Mouse GL-261 glioma cells sorted from orthotopic brain tumours after L19-TNF plus lomustine versus untreated

Mice carrying GL-261 gliomas, labelled with a near-infrared fluorescent protein and implanted in the striatum, received one dose of L19-TNF with lomustine, and tumour cells were sorted by their fluorescence 24 hours later. L19-TNF fuses tumour necrosis factor to an antibody against the extra domain B of fibronectin, which is found on tumour neovasculature, so the cytokine concentrates at tumour vessels. Lomustine is a nitrosourea alkylating drug that crosses the blood–brain barrier and damages DNA.

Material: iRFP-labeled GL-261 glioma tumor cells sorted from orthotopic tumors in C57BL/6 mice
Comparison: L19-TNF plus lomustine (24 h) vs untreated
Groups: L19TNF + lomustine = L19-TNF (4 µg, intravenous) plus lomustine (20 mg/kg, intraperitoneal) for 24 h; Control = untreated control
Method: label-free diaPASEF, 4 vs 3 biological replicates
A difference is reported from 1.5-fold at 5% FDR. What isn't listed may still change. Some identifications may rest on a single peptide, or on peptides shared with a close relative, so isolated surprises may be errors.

Of 3810 proteins tested, 1 was higher and none lower in “L19TNF + lomustine” than in “Control”.

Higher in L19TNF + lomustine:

| Symbol | Accession | Factor | q |
| --- | --- | --- | --- |
| Tpx2 | A2APB8 | 3.2x | 0.03 |

Tpx2 is a spindle assembly factor that builds up in G2 and mitosis, so its rise fits cells held at the G2/M checkpoint after alkylating DNA damage. Tumours given lomustine alone show a similar rise in this study, so the change most likely comes from lomustine rather than from L19-TNF.